Proteome of cultured human umbilical vein endothelial cells (1 to 423 of 8479)

Human umbilical vein endothelial cells are the most widely used model of endothelium and are obtained from the vein of the umbilical cord after birth. Untreated cultures were lysed whole and analysed by label-free proteomics alongside endothelial cells from adult organs and interferon-gamma-treated counterparts.

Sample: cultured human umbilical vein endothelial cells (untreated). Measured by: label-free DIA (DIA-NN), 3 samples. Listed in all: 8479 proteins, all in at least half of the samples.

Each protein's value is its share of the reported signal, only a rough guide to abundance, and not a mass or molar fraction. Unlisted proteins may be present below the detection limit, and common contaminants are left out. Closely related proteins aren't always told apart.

| rank | symbol | name | share (ppm) |
| --- | --- | --- | --- |
| 1 | H2BC12/H2BC12L/H2BC5/… | Histone H2B type 1-K | 46000 |
| 2 | H2AX/H2AC21 | Histone H2AX | 35000 |
| 3 | ACTB/ACTG1 | Actin, cytoplasmic 1 | 34000 |
| 4 | VIM | Vimentin | 25000 |
| 5 | GAPDH | Glyceraldehyde-3-phosphate dehydrogenase | 19000 |
| 6 | H2AC4/H2AC20/H2AC18/… | Histone H2A type 1-B/E | 11000 |
| 7 | H4C1 | Histone H4 | 10000 |
| 8 | PPIAL4H/PPIA | Peptidyl-prolyl cis-trans isomerase A-like 4H | 9300 |
| 9 | ANXA2 | Annexin A2 | 9100 |
| 10 | H3-7 | Histone H3-7 | 7700 |
| 11 | ACTG1 | Actin, cytoplasmic 2 | 7100 |
| 12 | LGALS1 | Galectin-1 | 7100 |
| 13 | TUBB8B/TUBB4A/TUBB/… | Tubulin beta 8B | 6400 |
| 14 | MIF | Macrophage migration inhibitory factor | 5900 |
| 15 | PFN1 | Profilin-1 | 5300 |
| 16 | TUBA4A/TUBA1C/TUBA8 | Tubulin alpha-4A chain | 5300 |
| 17 | H3C1/H3-3A/H3-4/… | Histone H3.1 | 5000 |
| 18 | TUBB | Tubulin beta chain | 4800 |
| 19 | PPIA | Peptidyl-prolyl cis-trans isomerase A | 4600 |
| 20 | TGM2 | Protein-glutamine gamma-glutamyltransferase 2 | 4500 |
| 21 | TUBA1C | Tubulin alpha-1C chain | 4400 |
| 22 | ENO1 | Alpha-enolase | 4200 |
| 23 | H1-5 | Histone H1.5 | 4100 |
| 24 | CFL1 | Cofilin-1 | 4000 |
| 25 | HSPB1 | Heat shock protein beta-1 | 3900 |
| 26 | AHNAK | Neuroblast differentiation-associated protein AHNAK | 3600 |
| 27 | PKM | Pyruvate kinase PKM | 3500 |
| 28 | YWHAZ | 14-3-3 protein zeta/delta | 3500 |
| 29 | TXNDC5 | Thioredoxin domain-containing protein 5 | 3200 |
| 30 | RPS27A | Ubiquitin-ribosomal protein eS31 fusion protein | 3100 |
| 31 | PTMA | Prothymosin alpha | 3100 |
| 32 | THBS1 | Thrombospondin-1 | 3000 |
| 33 | ANXA5 | Annexin A5 | 2900 |
| 34 | FN1 | Fibronectin | 2900 |
| 35 | VWF | von Willebrand factor | 2800 |
| 36 | TMSB4X | Thymosin beta-4 | 2800 |
| 37 | LDHA | L-lactate dehydrogenase A chain | 2800 |
| 38 | HSP90B1 | Endoplasmin | 2700 |
| 39 | TUBAL3/TUBA4A/TUBA1C/… | Tubulin alpha chain-like 3 | 2500 |
| 40 | S100A10 | Protein S100-A10 | 2500 |
| 41 | PRDX1 | Peroxiredoxin-1 | 2500 |
| 42 | LMNA | Prelamin-A/C | 2400 |
| 43 | TPI1 | Triosephosphate isomerase | 2400 |
| 44 | RPL27A | Large ribosomal subunit protein uL15 | 2300 |
| 45 | H1-4/H1-3/H1-2 | Histone H1.4 | 2300 |
| 46 | S100A6 | Protein S100-A6 | 2300 |
| 47 | ALDOA | Fructose-bisphosphate aldolase A | 2200 |
| 48 | EEF1A1/EEF1A1P5 | Elongation factor 1-alpha 1 | 2200 |
| 49 | MYL6 | Myosin light polypeptide 6 | 2200 |
| 50 | HSPA8 | Heat shock cognate 71 kDa protein | 2200 |
| 51 | RPL6 | Large ribosomal subunit protein eL6 | 2200 |
| 52 | HNRNPA2B1 | Heterogeneous nuclear ribonucleoproteins A2/B1 | 2100 |
| 53 | TAGLN2 | Transgelin-2 | 2000 |
| 54 | MYH9 | Myosin-9 | 2000 |
| 55 | CTSB | Cathepsin B | 2000 |
| 56 | HSPA5 | Endoplasmic reticulum chaperone BiP | 2000 |
| 57 | LAMP1 | Lysosome-associated membrane glycoprotein 1 | 2000 |
| 58 | PGK1 | Phosphoglycerate kinase 1 | 2000 |
| 59 | LAMP2 | Lysosome-associated membrane glycoprotein 2 | 1900 |
| 60 | HNRNPK | Heterogeneous nuclear ribonucleoprotein K | 1800 |
| 61 | RPS18 | Small ribosomal subunit protein uS13 | 1800 |
| 62 | RPL4 | Large ribosomal subunit protein uL4 | 1800 |
| 63 | HSPE1 | 10 kDa heat shock protein, mitochondrial | 1800 |
| 64 | PDIA3 | Protein disulfide-isomerase A3 | 1800 |
| 65 | MYL12B/MYL12A | Myosin regulatory light chain 12B | 1800 |
| 66 | MYL9 | Myosin regulatory light polypeptide 9 | 1800 |
| 67 | EEF2 | Elongation factor 2 | 1800 |
| 68 | FKBP1A | Peptidyl-prolyl cis-trans isomerase FKBP1A | 1700 |
| 69 | PSAP | Prosaposin | 1700 |
| 70 | LDHB | L-lactate dehydrogenase B chain | 1700 |
| 71 | RPS3A | Small ribosomal subunit protein eS1 | 1700 |
| 72 | RAN | GTP-binding nuclear protein Ran | 1600 |
| 73 | RPL23A | Large ribosomal subunit protein uL23 | 1600 |
| 74 | P4HB | Protein disulfide-isomerase | 1600 |
| 75 | FABP5 | Fatty acid-binding protein 5 | 1600 |
| 76 | ATP5F1A | ATP synthase F(1) complex subunit alpha, mitochondrial | 1500 |
| 77 | RPS9 | Small ribosomal subunit protein uS4 | 1500 |
| 78 | PRDX6 | Peroxiredoxin-6 | 1500 |
| 79 | SRSF3 | Serine/arginine-rich splicing factor 3 | 1500 |
| 80 | MSN | Moesin | 1500 |
| 81 | CAVIN2 | Caveolae-associated protein 2 | 1500 |
| 82 | GSTP1 | Glutathione S-transferase P | 1400 |
| 83 | CLIC1 | Chloride intracellular channel protein 1 | 1400 |
| 84 | WDR1 | WD repeat-containing protein 1 | 1400 |
| 85 | VCP | Transitional endoplasmic reticulum ATPase | 1400 |
| 86 | CCT8 | T-complex protein 1 subunit theta | 1400 |
| 87 | HSP90AB1 | Heat shock protein HSP 90-beta | 1400 |
| 88 | HNRNPU | Heterogeneous nuclear ribonucleoprotein U | 1300 |
| 89 | PRCP | Lysosomal Pro-X carboxypeptidase | 1300 |
| 90 | HNRNPC | Heterogeneous nuclear ribonucleoproteins C1/C2 | 1300 |
| 91 | VAT1 | Synaptic vesicle membrane protein VAT-1 homolog | 1300 |
| 92 | NPM1 | Nucleophosmin | 1300 |
| 93 | CALR | Calreticulin | 1300 |
| 94 | PTGES3 | Prostaglandin E synthase 3 | 1300 |
| 95 | PGAM2/PGAM1 | Phosphoglycerate mutase 2 | 1300 |
| 96 | RPL18 | Large ribosomal subunit protein eL18 | 1300 |
| 97 | PPIB | Peptidyl-prolyl cis-trans isomerase B | 1300 |
| 98 | RPS6 | Small ribosomal subunit protein eS6 | 1300 |
| 99 | HNRNPD | Heterogeneous nuclear ribonucleoprotein D0 | 1300 |
| 100 | ATP5F1B | ATP synthase F(1) complex subunit beta, mitochondrial | 1300 |
| 101 | TPP1 | Tripeptidyl-peptidase 1 | 1300 |
| 102 | HNRNPM | Heterogeneous nuclear ribonucleoprotein M | 1300 |
| 103 | RPS3 | Small ribosomal subunit protein uS3 | 1300 |
| 104 | HSPG2 | Basement membrane-specific heparan sulfate proteoglycan core protein | 1200 |
| 105 | RPS25 | Small ribosomal subunit protein eS25 | 1200 |
| 106 | RPS13 | Small ribosomal subunit protein uS15 | 1200 |
| 107 | RPS8 | Small ribosomal subunit protein eS8 | 1200 |
| 108 | TKT | Transketolase | 1200 |
| 109 | GSTO1 | Glutathione S-transferase omega-1 | 1200 |
| 110 | RPSA | Small ribosomal subunit protein uS2 | 1200 |
| 111 | RTN4 | Reticulon-4 | 1200 |
| 112 | RPL12 | Large ribosomal subunit protein uL11 | 1200 |
| 113 | PGAM1 | Phosphoglycerate mutase 1 | 1200 |
| 114 | SET | Protein SET | 1100 |
| 115 | UCHL1 | Ubiquitin carboxyl-terminal hydrolase isozyme L1 | 1100 |
| 116 | RPS14 | Small ribosomal subunit protein uS11 | 1100 |
| 117 | HNRNPA1/HNRNPA1L2 | Heterogeneous nuclear ribonucleoprotein A1 | 1100 |
| 118 | RHOC/RHOA | Rho-related GTP-binding protein RhoC | 1100 |
| 119 | RPL26/RPL26L1 | Large ribosomal subunit protein uL24 | 1100 |
| 120 | CANX | Calnexin | 1100 |
| 121 | NCL | Nucleolin | 1100 |
| 122 | CTSD | Cathepsin D | 1100 |
| 123 | TMSB10 | Thymosin beta-10 | 1100 |
| 124 | TRIM28 | Transcription intermediary factor 1-beta | 1100 |
| 125 | RPS16 | Small ribosomal subunit protein uS9 | 1100 |
| 126 | HSPD1 | 60 kDa heat shock protein, mitochondrial | 1100 |
| 127 | RPL36 | Large ribosomal subunit protein eL36 | 1100 |
| 128 | FSCN1 | Fascin | 1100 |
| 129 | SFN | 14-3-3 protein sigma | 1100 |
| 130 | RPLP2 | Large ribosomal subunit protein P2 | 1100 |
| 131 | FLNB | Filamin-B | 1100 |
| 132 | ARHGDIA | Rho GDP-dissociation inhibitor 1 | 1100 |
| 133 | TPM3 | Tropomyosin alpha-3 chain | 1000 |
| 134 | HMGA1 | High mobility group protein HMG-I/HMG-Y | 1000 |
| 135 | MDH2 | Malate dehydrogenase, mitochondrial | 1000 |
| 136 | ARPC4 | Actin-related protein 2/3 complex subunit 4 | 980 |
| 137 | FLNA | Filamin-A | 980 |
| 138 | EIF5A/EIF5A2 | Eukaryotic translation initiation factor 5A-1 | 970 |
| 139 | XRCC5 | X-ray repair cross-complementing protein 5 | 970 |
| 140 | RPL27 | Large ribosomal subunit protein eL27 | 960 |
| 141 | VDAC1 | Non-selective voltage-gated ion channel VDAC1 | 960 |
| 142 | RPL13 | Large ribosomal subunit protein eL13 | 950 |
| 143 | RPL10A | Large ribosomal subunit protein uL1 | 950 |
| 144 | HMGB1 | High mobility group protein B1 | 950 |
| 145 | CS | Citrate synthase, mitochondrial | 950 |
| 146 | ABR | Active breakpoint cluster region-related protein | 950 |
| 147 | ALDH1A1 | Aldehyde dehydrogenase 1A1 | 940 |
| 148 | YWHAE | 14-3-3 protein epsilon | 940 |
| 149 | CAP1 | Adenylyl cyclase-associated protein 1 | 920 |
| 150 | EEF1D | Elongation factor 1-delta | 920 |
| 151 | RPLP0 | Large ribosomal subunit protein uL10 | 910 |
| 152 | RPS4Y1/RPS4X/RPS4Y2 | Small ribosomal subunit protein eS4, Y isoform 1 | 910 |
| 153 | ANXA1 | Annexin A1 | 900 |
| 154 | PCBP1 | Poly(rC)-binding protein 1 | 900 |
| 155 | UBE2I | SUMO-conjugating enzyme UBC9 | 900 |
| 156 | ILF3 | Interleukin enhancer-binding factor 3 | 900 |
| 157 | SRI | Sorcin | 890 |
| 158 | CLTC | Clathrin heavy chain 1 | 890 |
| 159 | ANP32A | Acidic leucine-rich nuclear phosphoprotein 32 family member A | 890 |
| 160 | SERPINH1 | Serpin H1 | 880 |
| 161 | EEF1G | Elongation factor 1-gamma | 880 |
| 162 | RPL10 | Large ribosomal subunit protein uL16 | 880 |
| 163 | RPL22 | Large ribosomal subunit protein eL22 | 880 |
| 164 | RPL23 | Large ribosomal subunit protein uL14 | 870 |
| 165 | TUBA3E | Tubulin alpha-3E chain | 870 |
| 166 | RPL34 | Large ribosomal subunit protein eL34 | 860 |
| 167 | PTMS | Parathymosin | 860 |
| 168 | PDIA6 | Protein disulfide-isomerase A6 | 860 |
| 169 | XPNPEP3 | Xaa-Pro aminopeptidase 3 | 860 |
| 170 | FAU | Ubiquitin-like FUBI-ribosomal protein eS30 fusion protein | 850 |
| 171 | ANXA6 | Annexin A6 | 850 |
| 172 | MMRN1 | Multimerin-1 | 850 |
| 173 | EHD2 | EH domain-containing protein 2 | 850 |
| 174 | RPS15A | Small ribosomal subunit protein uS8 | 850 |
| 175 | RPS2 | Small ribosomal subunit protein uS5 | 840 |
| 176 | STMN1 | Stathmin | 830 |
| 177 | CAVIN1 | Caveolae-associated protein 1 | 820 |
| 178 | PDIA4 | Protein disulfide-isomerase A4 | 820 |
| 179 | SLC25A3 | Solute carrier family 25 member 3 | 810 |
| 180 | ITGB1 | Integrin beta-1 | 810 |
| 181 | TUBB6 | Tubulin beta-6 chain | 810 |
| 182 | ACTR2 | Actin-related protein 2 | 800 |
| 183 | RPL7 | Large ribosomal subunit protein uL30 | 800 |
| 184 | TPM4 | Tropomyosin alpha-4 chain | 800 |
| 185 | RPL24 | Large ribosomal subunit protein eL24 | 790 |
| 186 | RPS4X | Small ribosomal subunit protein eS4, X isoform | 790 |
| 187 | PGD | 6-phosphogluconate dehydrogenase, decarboxylating | 790 |
| 188 | TALDO1 | Transaldolase | 790 |
| 189 | RPL19 | Large ribosomal subunit protein eL19 | 780 |
| 190 | RACK1 | Small ribosomal subunit protein RACK1 | 780 |
| 191 | ACTR3 | Actin-related protein 3 | 770 |
| 192 | RPS5 | Small ribosomal subunit protein uS7 | 770 |
| 193 | CKAP4 | Cytoskeleton-associated protein 4 | 770 |
| 194 | PDLIM1 | PDZ and LIM domain protein 1 | 770 |
| 195 | HNRNPH1 | Heterogeneous nuclear ribonucleoprotein H | 760 |
| 196 | RAP1A | Ras-related protein Rap-1A | 760 |
| 197 | S100A11 | Protein S100-A11 | 760 |
| 198 | PRDX2 | Peroxiredoxin-2 | 760 |
| 199 | ACTN1 | Alpha-actinin-1 | 760 |
| 200 | RPS20 | Small ribosomal subunit protein uS10 | 760 |
| 201 | RPLP1 | Large ribosomal subunit protein P1 | 750 |
| 202 | RPL7A | Large ribosomal subunit protein eL8 | 750 |
| 203 | NAMPT | Nicotinamide phosphoribosyltransferase | 740 |
| 204 | SLC25A5 | ADP/ATP translocase 2 | 740 |
| 205 | SH3BGRL3 | SH3 domain-binding glutamic acid-rich-like protein 3 | 740 |
| 206 | RPL38 | Large ribosomal subunit protein eL38 | 730 |
| 207 | RPS10 | Small ribosomal subunit protein eS10 | 730 |
| 208 | SOD1 | Superoxide dismutase [Cu-Zn] | 730 |
| 209 | MT-CO2 | Cytochrome c oxidase subunit 2 | 730 |
| 210 | H2BC20P/H2BC19P | Putative histone H2B type 2-C | 730 |
| 211 | HNRNPA3 | Heterogeneous nuclear ribonucleoprotein A3 | 720 |
| 212 | RPL17 | Large ribosomal subunit protein uL22 | 720 |
| 213 | RPS12 | Small ribosomal subunit protein eS12 | 720 |
| 214 | GPI | Glucose-6-phosphate isomerase | 720 |
| 215 | GDI2 | Rab GDP dissociation inhibitor beta | 710 |
| 216 | EEF1B2 | Elongation factor 1-beta | 710 |
| 217 | PLS3 | Plastin-3 | 710 |
| 218 | CD59 | CD59 glycoprotein | 700 |
| 219 | RCN1 | Reticulocalbin-1 | 700 |
| 220 | PRDX5 | Peroxiredoxin-5, mitochondrial | 700 |
| 221 | RPL9 | Large ribosomal subunit protein uL6 | 700 |
| 222 | RPL35A | Large ribosomal subunit protein eL33 | 690 |
| 223 | RPS21 | Small ribosomal subunit protein eS21 | 680 |
| 224 | MACROH2A1 | Core histone macro-H2A.1 | 680 |
| 225 | UBA1 | Ubiquitin-like modifier-activating enzyme 1 | 680 |
| 226 | HSP90AA1 | Heat shock protein HSP 90-alpha | 680 |
| 227 | PAFAH1B2 | Platelet-activating factor acetylhydrolase IB subunit alpha2 | 680 |
| 228 | RPL31 | Large ribosomal subunit protein eL31 | 670 |
| 229 | TLN1 | Talin-1 | 670 |
| 230 | KCTD12 | BTB/POZ domain-containing protein KCTD12 | 670 |
| 231 | DDOST | Dolichyl-diphosphooligosaccharide--protein glycosyltransferase 48 kDa subunit | 670 |
| 232 | RPL35 | Large ribosomal subunit protein uL29 | 670 |
| 233 | RPL21 | Large ribosomal subunit protein eL21 | 670 |
| 234 | SRSF1 | Serine/arginine-rich splicing factor 1 | 660 |
| 235 | GNAI2 | Guanine nucleotide-binding protein G(i) subunit alpha-2 | 660 |
| 236 | RPL30 | Large ribosomal subunit protein eL30 | 660 |
| 237 | RNH1 | Ribonuclease inhibitor | 660 |
| 238 | ARHGDIB | Rho GDP-dissociation inhibitor 2 | 650 |
| 239 | PHB1 | Prohibitin 1 | 650 |
| 240 | RPS19 | Small ribosomal subunit protein eS19 | 650 |
| 241 | PRKCSH | Glucosidase 2 subunit beta | 640 |
| 242 | GANAB | Neutral alpha-glucosidase AB | 640 |
| 243 | RPS28 | Small ribosomal subunit protein eS28 | 640 |
| 244 | COL18A1 | Collagen alpha-1(XVIII) chain | 640 |
| 245 | ALG2 | Alpha-1,3/1,6-mannosyltransferase ALG2 | 640 |
| 246 | PARK7 | Parkinson disease protein 7 | 640 |
| 247 | HSPA6 | Heat shock 70 kDa protein 6 | 640 |
| 248 | CALU | Calumenin | 640 |
| 249 | RPL8 | Large ribosomal subunit protein uL2 | 640 |
| 250 | ARPC3 | Actin-related protein 2/3 complex subunit 3 | 630 |
| 251 | RPL29 | Large ribosomal subunit protein eL29 | 620 |
| 252 | ACTN4 | Alpha-actinin-4 | 620 |
| 253 | RPL32 | Large ribosomal subunit protein eL32 | 620 |
| 254 | PROCR | Endothelial protein C receptor | 620 |
| 255 | SFPQ | Splicing factor, proline- and glutamine-rich | 610 |
| 256 | PSMA1 | Proteasome subunit alpha type-1 | 610 |
| 257 | CTSC | Dipeptidyl peptidase 1 | 610 |
| 258 | RPS27/RPS27L | Small ribosomal subunit protein eS27 | 610 |
| 259 | PECAM1 | Platelet endothelial cell adhesion molecule | 600 |
| 260 | NUTF2 | Nuclear transport factor 2 | 600 |
| 261 | PHB2 | Prohibitin-2 | 600 |
| 262 | MVP | Major vault protein | 600 |
| 263 | MCAM | Cell surface glycoprotein MUC18 | 600 |
| 264 | SNRPE | Small nuclear ribonucleoprotein E | 600 |
| 265 | CDC37 | Hsp90 co-chaperone Cdc37 | 600 |
| 266 | PTBP1 | Polypyrimidine tract-binding protein 1 | 590 |
| 267 | CAV1 | Caveolin-1 | 590 |
| 268 | RAB7A | Ras-related protein Rab-7a | 590 |
| 269 | CD63 | CD63 antigen | 590 |
| 270 | RPL14 | Large ribosomal subunit protein eL14 | 580 |
| 271 | EIF4A1 | Eukaryotic initiation factor 4A-I | 580 |
| 272 | SURF4 | Surfeit locus protein 4 | 580 |
| 273 | HINT1 | Adenosine 5'-monophosphoramidase HINT1 | 580 |
| 274 | PSMA7 | Proteasome subunit alpha type-7 | 580 |
| 275 | RPS7 | Small ribosomal subunit protein eS7 | 580 |
| 276 | DBI | Acyl-CoA-binding protein | 570 |
| 277 | CCT3 | T-complex protein 1 subunit gamma | 570 |
| 278 | PCBP3/PCBP1/PCBP2 | Poly(rC)-binding protein 3 | 570 |
| 279 | XRCC6 | X-ray repair cross-complementing protein 6 | 570 |
| 280 | RPS26 | Small ribosomal subunit protein eS26 | 550 |
| 281 | SCARB2 | Lysosome membrane protein 2 | 550 |
| 282 | COX4I1 | Cytochrome c oxidase subunit 4 isoform 1, mitochondrial | 550 |
| 283 | ILVBL | 2-hydroxyacyl-CoA lyase 2 | 550 |
| 284 | RPL3 | Large ribosomal subunit protein uL3 | 550 |
| 285 | MDH1 | Malate dehydrogenase, cytoplasmic | 540 |
| 286 | PNP | Purine nucleoside phosphorylase | 530 |
| 287 | PSME1 | Proteasome activator complex subunit 1 | 530 |
| 288 | ZYX | Zyxin | 530 |
| 289 | RPL39/RPL39P5 | Large ribosomal subunit protein eL39 | 530 |
| 290 | RPL13A | Large ribosomal subunit protein uL13 | 530 |
| 291 | PRMT1 | Protein arginine N-methyltransferase 1 | 530 |
| 292 | SND1 | Staphylococcal nuclease domain-containing protein 1 | 530 |
| 293 | HSPA9 | Stress-70 protein, mitochondrial | 520 |
| 294 | SUB1 | Activated RNA polymerase II transcriptional coactivator p15 | 520 |
| 295 | MGP | Matrix Gla protein | 520 |
| 296 | ATP5MG | ATP synthase F(0) complex subunit g, mitochondrial | 520 |
| 297 | KHDRBS1 | KH domain-containing, RNA-binding, signal transduction-associated protein 1 | 510 |
| 298 | HNRNPDL | Heterogeneous nuclear ribonucleoprotein D-like | 510 |
| 299 | PPP2R1A | Serine/threonine-protein phosphatase 2A 65 kDa regulatory subunit A alpha isoform | 510 |
| 300 | PLEC | Plectin | 510 |
| 301 | H2AZ1/H2AZ2 | Histone H2A.Z | 510 |
| 302 | GIMAP4 | GTPase IMAP family member 4 | 510 |
| 303 | PSMC1 | 26S proteasome regulatory subunit 4 | 500 |
| 304 | ITGA5 | Integrin alpha-5 | 500 |
| 305 | ANP32B | Acidic leucine-rich nuclear phosphoprotein 32 family member B | 500 |
| 306 | LASP1 | LIM and SH3 domain protein 1 | 500 |
| 307 | RPS17 | Small ribosomal subunit protein eS17 | 490 |
| 308 | ATP5ME | ATP synthase F(0) complex subunit e, mitochondrial | 490 |
| 309 | STOM | Stomatin | 490 |
| 310 | VDAC2 | Non-selective voltage-gated ion channel VDAC2 | 490 |
| 311 | RPL11 | Large ribosomal subunit protein uL5 | 490 |
| 312 | FABP4 | Fatty acid-binding protein, adipocyte | 490 |
| 313 | SERPINE1 | Plasminogen activator inhibitor 1 | 490 |
| 314 | ERP29 | Endoplasmic reticulum resident protein 29 | 490 |
| 315 | RPN1 | Dolichyl-diphosphooligosaccharide--protein glycosyltransferase subunit 1 | 490 |
| 316 | DSTN | Destrin | 480 |
| 317 | STIP1 | Stress-induced-phosphoprotein 1 | 480 |
| 318 | CLIC4 | Chloride intracellular channel protein 4 | 480 |
| 319 | SEPTIN2 | Septin-2 | 480 |
| 320 | ST13 | Hsc70-interacting protein | 480 |
| 321 | CD9 | CD9 antigen | 480 |
| 322 | GNS | N-acetylglucosamine-6-sulfatase | 470 |
| 323 | DPYSL2 | Dihydropyrimidinase-related protein 2 | 470 |
| 324 | SNU13 | NHP2-like protein 1 | 470 |
| 325 | DHX9 | ATP-dependent RNA helicase A | 470 |
| 326 | TCP1 | T-complex protein 1 subunit alpha | 470 |
| 327 | SRA1 | Steroid receptor RNA activator 1 | 470 |
| 328 | ARF3/ARF1 | ADP-ribosylation factor 3 | 470 |
| 329 | PRDX3 | Thioredoxin-dependent peroxide reductase, mitochondrial | 470 |
| 330 | RAP1B/RAP1A | Ras-related protein Rap-1b | 470 |
| 331 | CCT7 | T-complex protein 1 subunit eta | 470 |
| 332 | ILF2 | Interleukin enhancer-binding factor 2 | 470 |
| 333 | RAC1 | Ras-related C3 botulinum toxin substrate 1 | 460 |
| 334 | ARPC2 | Actin-related protein 2/3 complex subunit 2 | 460 |
| 335 | PRXL2A | Peroxiredoxin-like 2A | 460 |
| 336 | HHIP | Hedgehog-interacting protein | 460 |
| 337 | TXNDC17 | Thioredoxin domain-containing protein 17 | 460 |
| 338 | CAPZA2 | F-actin-capping protein subunit alpha-2 | 460 |
| 339 | CCT4 | T-complex protein 1 subunit delta | 460 |
| 340 | CCT5 | T-complex protein 1 subunit epsilon | 460 |
| 341 | RAC3/RAC1 | Ras-related C3 botulinum toxin substrate 3 | 460 |
| 342 | PCBP2 | Poly(rC)-binding protein 2 | 460 |
| 343 | RPS15 | Small ribosomal subunit protein uS19 | 450 |
| 344 | ARCN1 | Coatomer subunit delta | 450 |
| 345 | GPX1 | Glutathione peroxidase 1 | 450 |
| 346 | H1-2 | Histone H1.2 | 450 |
| 347 | LMAN2 | Vesicular integral-membrane protein VIP36 | 450 |
| 348 | MAP4 | Microtubule-associated protein 4 | 450 |
| 349 | PSMB1 | Proteasome subunit beta type-1 | 450 |
| 350 | ARF4 | ADP-ribosylation factor 4 | 450 |
| 351 | DDT | D-dopachrome decarboxylase | 450 |
| 352 | AKR1A1 | Aldo-keto reductase family 1 member A1 | 450 |
| 353 | RPL5 | Large ribosomal subunit protein uL18 | 450 |
| 354 | BANF1 | Barrier-to-autointegration factor | 450 |
| 355 | NONO | Non-POU domain-containing octamer-binding protein | 450 |
| 356 | CAPZA1 | F-actin-capping protein subunit alpha-1 | 450 |
| 357 | PPA1 | Inorganic pyrophosphatase | 450 |
| 358 | SLC25A6 | ADP/ATP translocase 3 | 450 |
| 359 | CCT2 | T-complex protein 1 subunit beta | 440 |
| 360 | SPARC | SPARC | 440 |
| 361 | YWHAG | 14-3-3 protein gamma | 440 |
| 362 | CAPZB | F-actin-capping protein subunit beta | 440 |
| 363 | CCT6A | T-complex protein 1 subunit zeta | 440 |
| 364 | LMNB1 | Lamin-B1 | 430 |
| 365 | HNRNPL | Heterogeneous nuclear ribonucleoprotein L | 430 |
| 366 | UBE2V1 | Ubiquitin-conjugating enzyme E2 variant 1 | 430 |
| 367 | LRRC59 | Leucine-rich repeat-containing protein 59 | 430 |
| 368 | UBE2N | Ubiquitin-conjugating enzyme E2 N | 430 |
| 369 | COPB2 | Coatomer subunit beta' | 430 |
| 370 | DYNC1H1 | Cytoplasmic dynein 1 heavy chain 1 | 420 |
| 371 | SNRPB | Small nuclear ribonucleoprotein-associated proteins B and B' | 420 |
| 372 | KPNB1 | Importin subunit beta-1 | 420 |
| 373 | SSR4 | Translocon-associated protein subunit delta | 420 |
| 374 | CYB5R3 | NADH-cytochrome b5 reductase 3 | 420 |
| 375 | PEBP1 | Phosphatidylethanolamine-binding protein 1 | 420 |
| 376 | NACA | Nascent polypeptide-associated complex subunit alpha, muscle-specific form | 420 |
| 377 | ICAM2 | Intercellular adhesion molecule 2 | 420 |
| 378 | CALM1/CALM2/CALM3 | Calmodulin-1 | 420 |
| 379 | DPYSL4 | Dihydropyrimidinase-related protein 4 | 410 |
| 380 | SRSF7 | Serine/arginine-rich splicing factor 7 | 410 |
| 381 | CAPNS1 | Calpain small subunit 1 | 410 |
| 382 | RBM3 | RNA-binding protein 3 | 410 |
| 383 | SSR1 | Translocon-associated protein subunit alpha | 410 |
| 384 | FUS | RNA-binding protein FUS | 410 |
| 385 | TXN | Thioredoxin | 410 |
| 386 | NES | Nestin | 410 |
| 387 | RPL28 | Large ribosomal subunit protein eL28 | 410 |
| 388 | PSMB2 | Proteasome subunit beta type-2 | 410 |
| 389 | NANS | N-acetylneuraminate-9-phosphate synthase | 410 |
| 390 | RPL15 | Large ribosomal subunit protein eL15 | 410 |
| 391 | RHOA | Transforming protein RhoA | 410 |
| 392 | RAB11A/RAB11B | Ras-related protein Rab-11A | 410 |
| 393 | SEC22B | Vesicle-trafficking protein SEC22b | 410 |
| 394 | ANPEP | Aminopeptidase N | 400 |
| 395 | RBMX/RBMXL1 | RNA-binding motif protein, X chromosome | 400 |
| 396 | NAP1L1 | Nucleosome assembly protein 1-like 1 | 400 |
| 397 | ACOT7 | Cytosolic acyl coenzyme A thioester hydrolase | 400 |
| 398 | EIF6 | Eukaryotic translation initiation factor 6 | 400 |
| 399 | GLO1 | Lactoylglutathione lyase | 400 |
| 400 | VCL | Vinculin | 400 |
| 401 | UBE2L3 | Ubiquitin-conjugating enzyme E2 L3 | 390 |
| 402 | KHSRP | Far upstream element-binding protein 2 | 390 |
| 403 | PRKDC | DNA-dependent protein kinase catalytic subunit | 390 |
| 404 | HYOU1 | Hypoxia up-regulated protein 1 | 380 |
| 405 | FKBP10 | Peptidyl-prolyl cis-trans isomerase FKBP10 | 380 |
| 406 | HADHB | Trifunctional enzyme subunit beta, mitochondrial | 380 |
| 407 | CAPN2 | Calpain-2 catalytic subunit | 380 |
| 408 | TUBB4A/TUBB4B | Tubulin beta-4A chain | 380 |
| 409 | NAXE | NAD(P)H-hydrate epimerase | 380 |
| 410 | BSG | Basigin | 380 |
| 411 | VPS26A | Vacuolar protein sorting-associated protein 26A | 370 |
| 412 | SNRNP70 | U1 small nuclear ribonucleoprotein 70 kDa | 370 |
| 413 | YWHAB | 14-3-3 protein beta/alpha | 370 |
| 414 | FBL | rRNA 2'-O-methyltransferase fibrillarin | 370 |
| 415 | SNRPD2 | Small nuclear ribonucleoprotein Sm D2 | 370 |
| 416 | AHCY | Adenosylhomocysteinase | 370 |
| 417 | RANBP1 | Ran-specific GTPase-activating protein | 370 |
| 418 | HSPA1L | Heat shock 70 kDa protein 1-like | 370 |
| 419 | NT5E | 5'-nucleotidase | 360 |
| 420 | ERH | Enhancer of rudimentary homolog | 360 |
| 421 | ACLY | ATP-citrate synthase | 360 |
| 422 | MGST2 | Microsomal glutathione S-transferase 2 | 360 |
| 423 | G3BP1 | Ras GTPase-activating protein-binding protein 1 | 360 |

Core histones are especially prominent at the top, consistent with rapidly dividing cells. Von Willebrand factor, thrombospondin-1 and fibronectin also rank highly, reflecting endothelial storage granules and secreted matrix.